**PLA2G4C, Cytosolic phospholipase A2 gamma, Homo sapiens**

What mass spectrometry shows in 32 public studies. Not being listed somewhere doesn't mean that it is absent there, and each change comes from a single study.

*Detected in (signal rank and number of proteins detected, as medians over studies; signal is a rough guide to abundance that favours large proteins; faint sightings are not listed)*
endothelial colony forming cells | rank 2300 of 8300 (1 study)
dermal lymphatic endothelial cells | rank 1800 of 4600 (1 study)
occipital artery | rank 1900 of 4200 (1 study)
valve interstitial cells | rank 3000 of 7600 (1 study)
skeletal muscle | rank 2200 of 3700 (6 studies, 720 to 3300)
iPSC-derived macrophages | rank 3400 of 9100 (1 study)
temporal artery | rank 2300 of 4200 (1 study)
soleus muscle | rank 2600 of 4700 (2 studies, 2400 to 2700)
heart | rank 2400 of 4200 (1 study)
blood outgrowth endothelial cells | rank 3700 of 8300 (1 study)
skin tumor | rank 3400 of 6500 (1 study)
myocardium | rank 3400 of 6000 (1 study)
interventricular septum | rank 3300 of 5400 (1 study)
adrenal gland | rank 3800 of 6900 (2 studies, 3300 to 4400)
U2OS cells | rank 5000 of 8700 (1 study)
liver endothelial cells | rank 5400 of 8400 (1 study)
HUVEC | rank 5700 of 8500 (1 study)
cardiac endothelial cells | rank 5800 of 8400 (1 study)

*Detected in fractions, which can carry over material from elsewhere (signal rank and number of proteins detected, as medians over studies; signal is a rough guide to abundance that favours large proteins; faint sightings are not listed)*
THP-1 macrophages, lipid droplets | rank 77 of 1600 (1 study)

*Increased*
cultured human cells (FamB set); Torin plus ATR inhibitor vs Torin alone: 1.7-fold (n=4)
human HCCLM3 hepatocellular carcinoma cells; TGFB1 (10 ng/mL, 48 h) vs untreated: 3.3-fold (n=3)
human Huh7 hepatoma cells; 1 mM FAC vs untreated: quantified only in 1 mM FAC (n=4)
human Huh7 hepatoma cells; 10 mM FAC with copper vs untreated: quantified only in 10 mM Cu-FAC (n=4)
proliferative early-passage human IMR90 lung fibroblasts; serum starvation (0.01% FBS, 1 day) vs complete medium: 1.7-fold (n=3)
human iPSC-derived cardiomyocytes; day 60 vs day 5 of maturation, wild type: 47-fold (n=3)
immortalized human KM155C25 skeletal muscle satellite cells; differentiation day 1 (24 h) vs proliferating myoblasts (day -1): 1.4-fold (n=3)
immortalized human KM155C25 skeletal muscle satellite cells; differentiation day 2 (48 h) vs proliferating myoblasts (day -1): 1.6-fold (n=3)
immortalized human KM155C25 skeletal muscle satellite cells; differentiation day 3 (72 h) vs proliferating myoblasts (day -1): 1.7-fold (n=3)
immortalized human KM155C25 skeletal muscle satellite cells; differentiation day 4 (96 h) vs proliferating myoblasts (day -1): 1.9-fold (n=3)

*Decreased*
surgically resected breast tissue from patients with triple-negative breast cancer; triple-negative breast tumor vs matched adjacent non-tumor tissue: 2.1-fold (n=9)
in vitro differentiated human SGBS adipocytes; rosiglitazone vs DMSO (8 days): 1.8-fold (n=3)
in vitro differentiated human SGBS adipocytes; 10 µM TBBPS vs DMSO (8 days): 2.1-fold (n=4)
in vitro differentiated human SGBS adipocytes; 10 µM TCBPS vs DMSO (8 days): 2.1-fold (n=4)

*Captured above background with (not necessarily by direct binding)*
streptavidin pull-downs from human cells with doxycycline-induced NRAS Q61R expression after 14 days of senescence induction; 673A-MA probe pull-down vs DMSO no-probe control: quantified only in 673A-MA probe (n=4)

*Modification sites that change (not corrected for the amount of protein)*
S337 phosphorylation (Q9UP65): left ventricle myocardium of adult humans; advanced heart failure vs non-failing control: 2.1-fold lower (n=8)